Xenopus laevis mlh1 DNA mismatch repair protein MutL-homolog 1 [A0AUU1]

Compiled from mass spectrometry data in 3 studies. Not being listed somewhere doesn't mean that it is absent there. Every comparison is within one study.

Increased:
* sperm chromatin re-isolated from Xenopus laevis egg extract; UV-C irradiated DNA vs untreated DNA: 350x (n=4)
* chromatin-bound proteins from sperm chromatin incubated in Xenopus laevis egg extract; UV-C (2000 J/m2) treated vs untreated sperm chromatin, both in mock-depleted extract: 210x (n=4)

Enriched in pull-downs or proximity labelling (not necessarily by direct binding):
* antibody pull-downs from Xenopus laevis egg extract; SCAI-N antibody pull-down vs control IgG: quantified only in SCAI-N (n=4)
* antibody pull-downs from Xenopus laevis egg extract; SCAI-C antibody pull-down vs control IgG: quantified only in SCAI-C (n=4)
* DNA-bead pull-downs from Xenopus laevis egg extract; DNA beads vs control: 2.3x (n=4)